NUP160 – Nuclear pore complex protein NUP160, Arabidopsis thaliana [Q9C811]

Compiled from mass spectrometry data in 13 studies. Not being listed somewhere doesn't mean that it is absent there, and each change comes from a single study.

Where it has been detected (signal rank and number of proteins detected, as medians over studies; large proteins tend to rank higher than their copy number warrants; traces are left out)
root | no. 2700 of 7100 (4 studies, 640 to 4000)
cultured cells | no. 2600 of 5100 (2 studies, 2400 to 2700)
seedling | no. 3600 of 6100 (3 studies, 3300 to 4100)
seed | no. 4200 of 7800 (1 study)

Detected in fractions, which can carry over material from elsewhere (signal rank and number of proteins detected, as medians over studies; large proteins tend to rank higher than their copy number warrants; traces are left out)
leaf nuclei, nuclear extract | no. 160 of 1600 (1 study)
inflorescence, nuclei-enriched extract | no. 640 of 3200 (1 study)

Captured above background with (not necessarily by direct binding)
streptavidin pull-downs of biotinylated proteins from 4-day-old Arabidopsis thaliana seedlings | PNET1-TurboID pull-down vs wild type | quantified only in PNET1-TurboID (n=2)